**tim23 – Mitochondrial import inner membrane translocase subunit tim23, Neurospora crassa**

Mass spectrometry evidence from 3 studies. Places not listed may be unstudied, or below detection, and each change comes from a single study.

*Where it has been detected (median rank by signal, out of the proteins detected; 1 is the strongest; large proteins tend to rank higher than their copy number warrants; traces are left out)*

* cultured cells — no. 1600 of 3200 (2 studies, 1200 to 2000)
* conidia — no. 2200 of 3600 (1 study)
* mycelium — no. 2400 of 3600 (1 study)